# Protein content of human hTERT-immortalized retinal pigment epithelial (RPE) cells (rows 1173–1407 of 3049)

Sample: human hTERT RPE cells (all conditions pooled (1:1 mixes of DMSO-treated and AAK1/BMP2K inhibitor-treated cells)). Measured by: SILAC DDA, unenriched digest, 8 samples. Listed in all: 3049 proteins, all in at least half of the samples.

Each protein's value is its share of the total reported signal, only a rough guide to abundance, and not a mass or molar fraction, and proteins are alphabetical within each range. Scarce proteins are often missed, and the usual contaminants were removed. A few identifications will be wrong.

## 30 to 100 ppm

ABCF1
ACAA1
ACOT9
ACP1
ADRM1
AFG3L2
AGPS
AIFM1
ANLN
AP3M1
ARHGEF2
ARPC5L
ATP2B4
ATP5MF
ATP5PF
ATP6V1G1
ATP6V1H
ATXN2L
BIN1
BLVRB
BUB1
BZW2
C11orf68
CAP2
CARS1
CCAR1
CD81
CD9
CDH2
CHMP5
CIAPIN1
CLIP1
CNP
COLGALT1
COPS5
COX4I1
COX5A
COX5B
CPOX
CPSF7
CRKL
CRTAP
CSTF2
CTSA
CYB5B
CYC1
DAB2
DCBLD2
DCHS2
DCTN3
DDX19A
DDX42
DDX46
DECR1
DHX30
DNAJB11
DNAJC7
DNAJC8
DNMBP
DR1
DRG1
DSP
EDC4
EDF1
EDIL3
EGFR
EHD4
EIF2AK2
EMC1
EMSY
ENOPH1
ERP44
FADD
FAM98A
FARP2
FLOT1
FUBP3
GALE
GNL3
GNPDA1
GNPNAT1
GORASP2
GPD2
GRB2
GRPEL1
GSS
HACD3
HCFC1
HEATR1
HECTD1
HK2
HLA-A
HMGCS1
HNRNPH2
HSP90AB4P
HSPBP1
IARS2
IDI1
IGF2BP3
IGF2R
IKBIP
ILKAP
ITGA2
KIFC1
LAMC1
LAMP2
LAMTOR5
LANCL1
LIMS1
LRPAP1
LSM2
LSM8
LXN
LYPLA1
MAP1LC3B2
ME2
MESD
METAP1
MGST1
MPRIP
MRTO4
MSH6
MT-CO2
MYG1
MYL9
NAA50
NCBP1
NDUFA4
NDUFA9
NDUFAB1
NDUFS3
NEXN
NHLRC2
NIT2
NNT
NOP2
NPM3
NRBP1
NRDC
OGA
P3H1
P4HA1
PABPN1
PACSIN2
PAIP1
PALM2AKAP2
PBDC1
PBK
PDCD10
PDCD11
PDHA1
PEPD
PES1
PGRMC2
PITPNB
PLAUR
PNN
PPL
PPM1F
PPP3CA
PRKACA
PRXL2A
PSIP1
PSMF1
PSPC1
PTMS
PUDP
RAB3B
RANBP2
RASA1
RBM15B
RBM25
RBM8A
RCC2
REXO2
RHEB
RPA2
RPL7L1
RPS27L
RPS29
RRP12
RRS1
RTN1
SCFD1
SEC23B
SEC23IP
SEPTIN10
SF3A2
SFXN1
SH3GLB1
SLC16A3
SLC1A5
SLC25A1
SLC38A2
SLK
SMC1A
SMTN
SNRNP40
SNRPC
SOD2
SPC24
SRSF10
SRSF11
SSBP1
SSR1
STAM
STAT3
STAU1
STK39
SUMF2
TAF15
TCEA1
TECR
TJP1
TMED2
TMED7
TMED9
TMEM43
TMX3
TNKS1BP1
TNPO3
TOMM22
TPP1
UCHL5
UMPS
UQCRFS1
UQCRH
USP7
USP9X
VAMP3
WDR77
YAP1
YBX3
YKT6
ZNF207